**Mouse CD4+ T cells lacking Cul4b versus controls after restimulation**

Cul4b encodes Cullin-4b, a scaffold for CRL4 E3 ubiquitin ligases that use the adaptor DDB1 and DCAF substrate receptors to tag proteins for degradation. Here Cul4b was deleted in T cells using a floxed allele and CD4-Cre. CD4+ T cells from knockout and control mice were activated with anti-CD3/CD28 for three days and rested in IL-2 for two days. They were then restimulated for four hours before the whole-cell proteomes were compared.

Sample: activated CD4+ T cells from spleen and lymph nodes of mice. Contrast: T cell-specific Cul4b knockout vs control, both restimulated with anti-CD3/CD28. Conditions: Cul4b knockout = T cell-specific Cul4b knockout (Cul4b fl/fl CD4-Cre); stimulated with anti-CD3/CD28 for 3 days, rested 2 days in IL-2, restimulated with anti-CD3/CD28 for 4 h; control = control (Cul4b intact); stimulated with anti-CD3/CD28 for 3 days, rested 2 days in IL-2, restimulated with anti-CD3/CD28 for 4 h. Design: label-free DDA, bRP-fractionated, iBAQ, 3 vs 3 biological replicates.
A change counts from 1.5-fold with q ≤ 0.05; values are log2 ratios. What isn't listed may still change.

Of 6051 proteins compared, none was higher and 1 lower in “Cul4b knockout” than in “control”.

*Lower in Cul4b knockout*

| gene name | protein id | protein | log2 fold change | same direction in |
| --- | --- | --- | --- | --- |
| Cul4b | A2A432 | Cullin-4B | -2.6 | 3/3 |

Cullin-4B itself is clearly reduced in the knockout, about six-fold, which confirms the deletion.